== replication factor C, subunit 3, putative (Tb927.9.12300) in Trypanosoma brucei ==

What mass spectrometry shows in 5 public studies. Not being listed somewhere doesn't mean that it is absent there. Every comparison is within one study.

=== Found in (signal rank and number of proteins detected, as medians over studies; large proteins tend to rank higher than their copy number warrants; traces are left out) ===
  cultured cells	no. 1200 of 3700 (3 studies, 700 to 1300)
  bloodstream form	no. 1500 of 3900 (1 study)

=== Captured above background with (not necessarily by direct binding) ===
  eYFP-MVP1 pull-down vs untagged parental control, Triton X-100 low salt [anti-GFP pull-downs from procyclic-form Trypanosoma brucei brucei cells]: 6.9-fold (n=3)